Title: Oryza sativa Os11g0145400 (Os11g0145400 protein)

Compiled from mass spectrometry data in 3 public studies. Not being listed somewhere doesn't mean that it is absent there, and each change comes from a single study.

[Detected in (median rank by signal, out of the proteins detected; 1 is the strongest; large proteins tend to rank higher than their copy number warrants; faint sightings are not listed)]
seed [#2700 of 6000 (1 study)]
leaf [#4500 of 7800 (3 studies, 3600 to 5100)]

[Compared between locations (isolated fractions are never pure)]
Oryza sativa; seed vs leaf: 1.8× higher (n=3)